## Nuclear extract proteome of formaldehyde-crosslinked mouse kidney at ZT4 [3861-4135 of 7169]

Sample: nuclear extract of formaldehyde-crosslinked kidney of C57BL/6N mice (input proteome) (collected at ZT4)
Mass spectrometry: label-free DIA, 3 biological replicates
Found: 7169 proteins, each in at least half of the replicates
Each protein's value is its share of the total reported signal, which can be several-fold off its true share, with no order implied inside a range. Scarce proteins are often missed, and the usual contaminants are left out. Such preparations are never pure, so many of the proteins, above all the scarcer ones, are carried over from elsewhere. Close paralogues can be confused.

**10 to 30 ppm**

| Symbol | Name | Annotated in |
| --- | --- | --- |
| 5730455P16Rik | Isoform of Q9CYI0, RIKEN cDNA 5730455P16 gene |  |
| Aaas | Aladin | nucleus and nuclear pore complex |
| Abhd5 | 1-acylglycerol-3-phosphate O-acyltransferase ABHD5 | cytoplasm and lipid droplet |
| Acap2 | Arf-GAP with coiled-coil, ANK repeat and PH domain-containing protein 2 | endosome membrane and cell membrane |
| Acot11 | Acyl-coenzyme A thioesterase 11 | mitochondrion and cytoplasm |
| Alkbh5 | RNA demethylase ALKBH5 | nucleus |
| Ang | Angiogenin | secreted and nucleus |
| Ankib1 | Ankyrin repeat and IBR domain-containing protein 1 |  |
| Ankrd28 | Serine/threonine-protein phosphatase 6 regulatory ankyrin repeat subunit A | nucleus and nucleoplasm |
| Ankrd46 | Ankyrin repeat domain-containing protein 46 | membrane |
| Ano6 | Anoctamin-6 | cell membrane |
| Apmap | Adipocyte plasma membrane-associated protein | membrane |
| Araf | Serine/threonine-protein kinase A-Raf |  |
| Arhgef5 | Rho guanine nucleotide exchange factor 5 | nucleus and cytoplasm |
| Armt1 | Damage-control phosphatase ARMT1 |  |
| Ascc3 | Activating signal cointegrator 1 complex subunit 3 | nucleus and cytoplasm |
| Asrgl1 | Isoaspartyl peptidase/L-asparaginase | cytoplasm |
| Atp7b | Copper-transporting ATPase 2 | Golgi and late endosome |
| Atxn10 | Ataxin-10 | cytoplasm and perinuclear region |
| Babam1 | BRISC and BRCA1-A complex member 1 | cytoplasm and nucleus |
| Baiap2l1 | BAR/IMD domain-containing adapter protein 2-like 1 | cytoplasm and cytoskeleton |
| Bcl2l13 | Bcl-2-like protein 13 | mitochondrion |
| Bcr | Breakpoint cluster region protein | postsynaptic density and cell projection |
| Bltp3b | Bridge-like lipid transfer protein family member 3B | cytoplasm and cytosol |
| Bnip3l | BCL2/adenovirus E1B 19 kDa protein-interacting protein 3-like | nucleus and endoplasmic reticulum |
| Bola3 | BolA-like protein 3 | mitochondrion |
| Borcs6 | BLOC-1-related complex subunit 6 | lysosome |
| Borcs8 | BLOC-1-related complex subunit 8 | lysosome |
| Brox | BRO1 domain-containing protein BROX | nucleus |
| Bzw2 | eIF5-mimic protein 1 | cytoplasm |
| C1qc | Complement C1q subcomponent subunit C | secreted and cell surface |
| Cabin1 | Calcineurin binding protein 1 |  |
| Cadm1 | Cell adhesion molecule 1 | cell membrane and synaptic cell membrane |
| Casp3 | Caspase-3 | cytoplasm |
| Cbll1 | E3 ubiquitin-protein ligase Hakai | nucleus and nucleoplasm |
| Cc2d1b | Coiled-coil and C2 domain-containing protein 1B | nucleus |
| Ccdc12 | Coiled-coil domain-containing protein 12 |  |
| Cdc37l1 | Hsp90 co-chaperone Cdc37-like 1 | cytoplasm |
| Cers2 | Ceramide synthase 2 | endoplasmic reticulum |
| Cetn3 | Centrin-3 | cytoplasm and cytoskeleton |
| Cfap97 | Cilia- and flagella-associated protein 97 |  |
| Cfhr4 | Complement factor H-related 4 |  |
| Chid1 | Chitinase domain-containing protein 1 | secreted and lysosome |
| Chmp2a | Charged multivesicular body protein 2a | late endosome membrane and cytoplasm |
| Chmp7 | Charged multivesicular body protein 7 | cytoplasm and nucleus |
| Cnot7 | CCR4-NOT transcription complex subunit 7 | nucleus and cytoplasm |
| Cnot9 | CCR4-NOT transcription complex subunit 9 | nucleus and cytoplasm |
| Copg2 | Coatomer subunit gamma-2 | cytoplasm and cytosol |
| Cpq | Carboxypeptidase Q | endoplasmic reticulum and Golgi |
| Cpsf4 | Cleavage and polyadenylation specificity factor subunit 4 | nucleus |
| Cpsf7 | Cleavage and polyadenylation specificity factor subunit 7 | nucleus and cytoplasm |
| Csnk1d | Casein kinase I isoform delta | cytoplasm and nucleus |
| Csnk1g3 | Casein kinase I isoform gamma-3 | cytoplasm |
| Ctdspl2 | CTD small phosphatase-like protein 2 |  |
| Ctif | CBP80/20-dependent translation initiation factor | cytoplasm and perinuclear region |
| Cul2 | Cullin-2 | nucleus |
| Cul4b | Cullin-4B | cytoplasm and nucleus |
| Cwc25 | Pre-mRNA-splicing factor CWC25 homolog | nucleus |
| Cx3cl1 | Fractalkine | cell membrane and secreted |
| Cyp4a14 | Cytochrome P450 4A14 | endoplasmic reticulum and microsome membrane |
| Dcp1a | mRNA-decapping enzyme 1A | cytoplasm and p-body |
| Ddx18 | ATP-dependent RNA helicase DDX18 | nucleus and nucleolus |
| Ddx41 | Probable ATP-dependent RNA helicase DDX41 | nucleus and cytoplasm |
| Denr | Density-regulated protein | cytoplasm |
| Derl1 | Derlin-1 | endoplasmic reticulum |
| Dhrs11 | Dehydrogenase/reductase SDR family member 11 | secreted |
| Dis3l2 | DIS3-like exonuclease 2 | cytoplasm and p-body |
| Dlgap4 | Disks large-associated protein 4 | membrane |
| Dmxl1 | DmX-like protein 1 |  |
| Dock1 | Dedicator of cytokinesis protein 1 | cytoplasm and membrane |
| Drap1 | Dr1-associated corepressor | nucleus |
| Drg2 | Developmentally-regulated GTP-binding protein 2 | nucleus and cytoplasm |
| Dtnbp1 | Dysbindin | cytoplasm and cytoplasmic vesicle membrane |
| Ecsit | Evolutionarily conserved signaling intermediate in Toll pathway, mitochondrial | cytoplasm and nucleus |
| Edem3 | ER degradation-enhancing alpha-mannosidase-like protein 3 | endoplasmic reticulum |
| Efr3a | Protein EFR3 homolog A | cell membrane and cytoplasm |
| Epn2 | Epsin-2 | cytoplasm |
| Erap1 | Endoplasmic reticulum aminopeptidase 1 | endoplasmic reticulum |
| Exoc6b | Exocyst complex component 6B |  |
| Exoc8 | Exocyst complex component 8 | cytoplasm and perinuclear region |
| Exosc9 | Exosome complex component RRP45 | cytoplasm and nucleus |
| Fam107a | Actin-associated protein FAM107A | nucleus and cytoplasm |
| Fam107b | Protein FAM107B |  |
| Fam114a1 | Protein Noxp20 | cytoplasm |
| Farp2 | FERM, ARHGEF and pleckstrin domain-containing protein 2 |  |
| Fastkd2 | FAST kinase domain-containing protein 2, mitochondrial | mitochondrion |
| Fetub | Fetuin-B | secreted |
| Flii | Protein flightless-1 homolog | nucleus and cytoplasm |
| Fmc1 | Protein FMC1 homolog | mitochondrion |
| Fmnl1 | Formin-like protein 1 | cytoplasm and cell membrane |
| Folh1 | Glutamate carboxypeptidase 2 | cell membrane |
| Fuca1 | Tissue alpha-L-fucosidase | lysosome |
| Gabpa | GA-binding protein alpha chain | nucleus |
| Gale | UDP-glucose 4-epimerase |  |
| Gbf1 | Golgi-specific brefeldin A-resistance guanine nucleotide exchange factor 1 | Golgi and endoplasmic reticulum |
| Gm4952 | Glycine N-acyltransferase-like protein | mitochondrion |
| Gnai3 | Guanine nucleotide-binding protein G(i) subunit alpha-3 | cytoplasm and cell membrane |
| Gns | N-acetylglucosamine-6-sulfatase | lysosome |
| Gpd2 | Glycerol-3-phosphate dehydrogenase, mitochondrial | mitochondrion |
| Grwd1 | Glutamate-rich WD repeat-containing protein 1 | nucleus and nucleolus |
| Gsdmd | Gasdermin-D | cytoplasm and cytosol |
| Gtf2h3 | General transcription factor IIH subunit 3 | nucleus |
| Gtpbp10 | GTP-binding protein 10 | nucleus and nucleolus |
| Homer3 | Homer protein homolog 3 | cytoplasm and postsynaptic density |
| Hpgd | 15-hydroxyprostaglandin dehydrogenase [NAD(+)] | cytoplasm |
| Hspa1l | Heat shock 70 kDa protein 1-like |  |
| Ifi47 | GTP-binding protein |  |
| Iftap | Intraflagellar transport-associated protein |  |
| Igha | Immunoglobulin heavy constant alpha |  |
| Igkv1-110 | Immunoglobulin kappa variable 1-99 |  |
| Ikbip | Inhibitor of nuclear factor kappa-B kinase-interacting protein | endoplasmic reticulum |
| Ing5 | Inhibitor of growth protein 5 | nucleus and chromosome |
| Inpp5d | Phosphatidylinositol 3,4,5-trisphosphate 5-phosphatase 1 | cytoplasm and cell membrane |
| Ints3 | Integrator complex subunit 3 | nucleus and cytoplasm |
| Ints5 | Integrator complex subunit 5 | nucleus and cytoplasm |
| Irf2 | Interferon regulatory factor 2 | nucleus |
| Kiaa0319l | Dyslexia-associated protein KIAA0319-like protein | cytoplasmic granule membrane and Golgi |
| Kirrel1 | Kin of IRRE-like protein 1 | cell membrane |
| Klf13 | Krueppel-like factor 13 | nucleus |
| Klkb1 | Plasma kallikrein | secreted |
| Kyat1 | Kynurenine--oxoglutarate transaminase 1 | cytoplasm and cytosol |
| Lclat1 | Lysocardiolipin acyltransferase 1 | endoplasmic reticulum |
| Lcn2 | Neutrophil gelatinase-associated lipocalin | secreted and cytoplasmic granule lumen |
| Lemd2 | LEM domain-containing protein 2 | nucleus and cytoplasm |
| Letmd1 | LETM1 domain-containing protein 1 | mitochondrion and nucleus |
| Limch1 | LIM and calponin homology domains-containing protein 1 | cytoplasm and cytoskeleton |
| Lrrc66 | Leucine-rich repeat-containing protein 66 | membrane |
| Lrrc8d | Volume-regulated anion channel subunit LRRC8D | cell membrane and endoplasmic reticulum |
| Maco1 | Macoilin | rough endoplasmic reticulum membrane and nucleus |
| Maoa | Amine oxidase [flavin-containing] A | mitochondrion |
| Map2k3 | Dual specificity mitogen-activated protein kinase kinase 3 |  |
| Mapkapk3 | MAP kinase-activated protein kinase 3 | nucleus and cytoplasm |
| Med10 | Mediator of RNA polymerase II transcription subunit 10 | nucleus |
| Med25 | Mediator of RNA polymerase II transcription subunit 25 | nucleus |
| Mif4gd | MIF4G domain-containing protein | cytoplasm and nucleus |
| Mpv17 | Mitochondrial inner membrane protein Mpv17 | mitochondrion |
| Mrpl10 | Large ribosomal subunit protein uL10m | mitochondrion |
| Mrpl20 | Large ribosomal subunit protein bL20m | mitochondrion |
| Mrps5 | Small ribosomal subunit protein uS5m | mitochondrion |
| Mtmr1 | Phosphatidylinositol-3-phosphate phosphatase MTMR1 | cell membrane and cytoplasm |
| Mtus1 | Microtubule-associated tumor suppressor 1 homolog | mitochondrion and Golgi |
| Naprt | Nicotinate phosphoribosyltransferase | cytoplasm and cytosol |
| Nck2 | Cytoplasmic protein NCK2 | cytoplasm and endoplasmic reticulum |
| Nelfb | Negative elongation factor B | nucleus |
| Nemf | Ribosome quality control complex subunit NEMF | cytoplasm and cytosol |
| Nhs | Isoform of B9EJX2, NHS actin remodeling regulator |  |
| Niban1 | Protein Niban 1 | cytoplasm and membrane |
| Nmi | N-myc-interactor | cytoplasm and nucleus |
| Nob1 | RNA-binding protein NOB1 | nucleus |
| Npnt | Nephronectin | secreted and extracellular space |
| Nrdc | Nardilysin | mitochondrion and cell projection |
| Nucks1 | Nuclear ubiquitous casein and cyclin-dependent kinase substrate 1 | nucleus and chromosome |
| Nup160 | Nuclear pore complex protein Nup160 | nucleus and nuclear pore complex |
| Obp1b | Odorant-binding protein 1b | secreted |
| Ogfr | Opioid growth factor receptor | cytoplasm and nucleus |
| P10404 | MLV-related proviral Env polyprotein | virion membrane and cell membrane |
| Paxbp1 | PAX3- and PAX7-binding protein 1 | nucleus |
| Pctp | Phosphatidylcholine transfer protein | cytoplasm |
| Pdcd4 | Programmed cell death protein 4 | nucleus and cytoplasm |
| Pde6d | Retinal rod rhodopsin-sensitive cGMP 3',5'-cyclic phosphodiesterase subunit delta | cytoplasm and cytosol |
| Pdgfrb | Platelet-derived growth factor receptor beta | cell membrane and cytoplasmic vesicle |
| Pds5a | Sister chromatid cohesion protein PDS5 homolog A | nucleus |
| Pelp1 | Proline-, glutamic acid- and leucine-rich protein 1 | nucleus and nucleolus |
| Phactr2 | Phosphatase and actin regulator |  |
| Phc3 | Polyhomeotic-like protein 3 | nucleus |
| Pigt | GPI-anchor transamidase component PIGT | endoplasmic reticulum |
| Pip4k2a | Phosphatidylinositol 5-phosphate 4-kinase type-2 alpha | cell membrane and nucleus |
| Pkn1 | Serine/threonine-protein kinase N1 | cytoplasm and nucleus |
| Pkp3 | Plakophilin-3 | nucleus and cell junction |
| Plbd2 | Putative phospholipase B-like 2 | lysosome |
| Plcd1 | 1-phosphatidylinositol 4,5-bisphosphate phosphodiesterase delta-1 |  |
| Ppat | Amidophosphoribosyltransferase |  |
| Ppp1r18 | Phostensin | cytoplasm and cytoskeleton |
| Prep | Prolyl endopeptidase | cytoplasm |
| Prkaca | cAMP-dependent protein kinase catalytic subunit alpha | cytoplasm and cell membrane |
| Prkcd | Protein kinase C delta type | cytoplasm and perinuclear region |
| Prkci | Protein kinase C iota type | cytoplasm and membrane |
| Prrc1 | Protein PRRC1 | Golgi and cytoplasm |
| Pten | Phosphatidylinositol 3,4,5-trisphosphate 3-phosphatase and dual-specificity protein phosphatase PTEN | cytoplasm and nucleus |
| Ptgr1 | Prostaglandin reductase 1 | cytoplasm |
| Ptk7 | Inactive tyrosine-protein kinase 7 | membrane and cell junction |
| Ptpn23 | Tyrosine-protein phosphatase non-receptor type 23 | nucleus and cytoplasm |
| Ptrh1 | Probable peptidyl-tRNA hydrolase |  |
| Pygm | Glycogen phosphorylase, muscle form |  |
| Rab3gap1 | Rab3 GTPase-activating protein catalytic subunit | cytoplasm and endoplasmic reticulum |
| Ralgapa2 | Ral GTPase-activating protein subunit alpha-2 | cytoplasm |
| Ranbp10 | Ran-binding protein 10 | cytoplasm and nucleus |
| Rap2c | Ras-related protein Rap-2c | cytoplasm and recycling endosome membrane |
| Rapgef3 | Rap guanine nucleotide exchange factor 3 | cytoplasm and membrane |
| Rdh10 | Retinol dehydrogenase 10 | microsome membrane and endoplasmic reticulum |
| Rdh11 | Retinol dehydrogenase 11 | endoplasmic reticulum |
| Reck | Reversion-inducing cysteine-rich protein with Kazal motifs | cell membrane |
| Rnf126 | E3 ubiquitin-protein ligase RNF126 | cytoplasm and nucleus |
| Rnf20 | E3 ubiquitin-protein ligase BRE1A | nucleus |
| Rnf214 | RING finger protein 214 |  |
| Robo1 | Roundabout homolog 1 | cell membrane and cell projection |
| Rpa3 | Replication protein A 14 kDa subunit | nucleus |
| Rph3al | Rab effector Noc2 | cytoplasm and cytoplasmic vesicle |
| Rprd1a | Regulation of nuclear pre-mRNA domain-containing protein 1A | nucleus |
| Rraga | Ras-related GTP-binding protein A | cytoplasm and nucleus |
| Saa4 | Serum amyloid A-4 protein | secreted |
| Sap30l | Histone deacetylase complex subunit SAP30L | nucleus and nucleolus |
| Scaf8 | SR-related and CTD-associated factor 8 | nucleus |
| Scamp1 | Secretory carrier-associated membrane protein 1 | Golgi and recycling endosome membrane |
| Scoc | Short coiled-coil protein | Golgi and cytoplasm |
| Sdsl | Serine dehydratase-like |  |
| Serpinb8 | Serpin B8 | cytoplasm |
| Sfxn2 | Sideroflexin-2 | mitochondrion |
| Sh3d19 | SH3 domain-containing protein 19 | cytoplasm |
| Sh3pxd2b | SH3 and PX domain-containing protein 2B | cytoplasm and cell projection |
| Slc12a2 | Solute carrier family 12 member 2 | basolateral cell membrane |
| Slc13a3 | Na(+)/dicarboxylate cotransporter 3 | cell membrane |
| Slc25a16 | Solute carrier family 25 member 16 | mitochondrion |
| Slc39a7 | Zinc transporter SLC39A7 | endoplasmic reticulum and Golgi |
| Slc44a1 | Choline transporter-like protein 1 | cell membrane and mitochondrion |
| Slco1b2 | Solute carrier organic anion transporter family member 1B2 | cell membrane |
| Smad2 | Mothers against decapentaplegic homolog 2 | cytoplasm and nucleus |
| Smchd1 | Structural maintenance of chromosomes flexible hinge domain-containing protein 1 | chromosome |
| Smpd1 | Sphingomyelin phosphodiesterase | lysosome and lipid droplet |
| Smtn | Smoothelin | cytoplasm and cytoskeleton |
| Smug1 | Single-strand selective monofunctional uracil DNA glycosylase | nucleus |
| Snf8 | Vacuolar-sorting protein SNF8 | cytoplasm and endosome membrane |
| Sort1 | Sortilin | Golgi and endosome membrane |
| Sowahc | Ankyrin repeat domain-containing protein SOWAHC |  |
| Sp3 | Transcription factor Sp3 | nucleus and pml body |
| Spcs3 | Signal peptidase complex subunit 3 | endoplasmic reticulum |
| Spg21 | Maspardin | cytoplasm |
| Sptlc1 | Serine palmitoyltransferase 1 | endoplasmic reticulum |
| Srgap2 | SLIT-ROBO Rho GTPase-activating protein 2 | cell membrane and cell projection |
| Srm | Spermidine synthase |  |
| Srpra | Signal recognition particle receptor subunit alpha | endoplasmic reticulum |
| Stag2 | Cohesin subunit SA-2 | nucleus and chromosome |
| Stambp | STAM-binding protein | nucleus and membrane |
| Stxbp1 | Syntaxin-binding protein 1 | cytoplasm and cytosol |
| Stxbp3 | Syntaxin-binding protein 3 | cytoplasm and cytosol |
| Sugp1 | SURP and G-patch domain-containing protein 1 | nucleus |
| Sytl4 | Synaptotagmin-like protein 4 | membrane and cytoplasmic vesicle |
| Tacc1 | Transforming acidic coiled-coil-containing protein 1 | cytoplasm and nucleus |
| Taok1 | Serine/threonine-protein kinase TAO1 | cytoplasm |
| Tbc1d15 | TBC1 domain family member 15 | cytoplasm |
| Tex264 | Testis-expressed protein 264 homolog | endoplasmic reticulum and cytoplasmic vesicle |
| Thap4 | Peroxynitrite isomerase THAP4 | cytoplasm and nucleus |
| Tigar | Fructose-2,6-bisphosphatase TIGAR | cytoplasm and nucleus |
| Timp3 | Metalloproteinase inhibitor 3 | secreted and extracellular space |
| Tjp3 | Tight junction protein ZO-3 | cell membrane and cell junction |
| Tlk2 | Serine/threonine-protein kinase tousled-like 2 | nucleus and nucleoplasm |
| Tmed1 | Transmembrane emp24 domain-containing protein 1 | cell membrane and endoplasmic reticulum |
| Tmem135 | Transmembrane protein 135 | mitochondrion and peroxisome |
| Tmem160 | Transmembrane protein 160 | mitochondrion |
| Tmf1 | TATA element modulatory factor | cytoplasm and nucleus |
| Tomm5 | Mitochondrial import receptor subunit TOM5 homolog | mitochondrion |
| Tor3a | Torsin-3A | cytoplasm and endoplasmic reticulum |
| Trak1 | Trafficking kinesin-binding protein 1 | cytoplasm and nucleus |
| Tram1 | Translocating chain-associated membrane protein 1 | endoplasmic reticulum |
| Trappc12 | Trafficking protein particle complex subunit 12 | endoplasmic reticulum and nucleus |
| Tsc22d2 | TSC22 domain family protein 2 |  |
| Tyw3 | tRNA wybutosine-synthesizing protein 3 homolog |  |
| Ubac1 | Ubiquitin-associated domain-containing protein 1 | cytoplasm |
| Uckl1 | Uridine-cytidine kinase-like 1 | cytoplasm and nucleus |
| Ufl1 | E3 UFM1-protein ligase 1 | endoplasmic reticulum and cytoplasm |
| Ufsp2 | Ufm1-specific protease 2 | endoplasmic reticulum and cytoplasm |
| Ugt2b34 | UDP-glucuronosyltransferase |  |
| Vars2 | Valine--tRNA ligase, mitochondrial | mitochondrion |
| Vdr | Vitamin D3 receptor | nucleus and cytoplasm |
| Vps13a | Intermembrane lipid transfer protein VPS13A | mitochondrion and endoplasmic reticulum |
| Vps51 | Vacuolar protein sorting-associated protein 51 homolog | Golgi and recycling endosome |
| Washc3 | WASH complex subunit 3 | early endosome |
| Washc5 | WASH complex subunit 5 | cytoplasm and cytosol |
| Wdr12 | Ribosome biogenesis protein WDR12 | nucleus and nucleolus |
| Wdr82 | WD repeat-containing protein 82 | nucleus and chromosome |
| Wipf2 | WAS/WASL-interacting protein family member 2 | cytoplasm and cytoskeleton |
| Zc3h8 | Zinc finger CCCH domain-containing protein 8 | nucleus |
| Zc3hav1 | Zinc finger CCCH-type antiviral protein 1 | cytoplasm and nucleus |
| Zfp36l1 | mRNA decay activator protein ZFP36L1 | nucleus and cytoplasm |
| Zrsr2-ps1 | U2 small nuclear ribonucleoprotein auxiliary factor 35 kDa subunit-related protein 2-like | nucleus |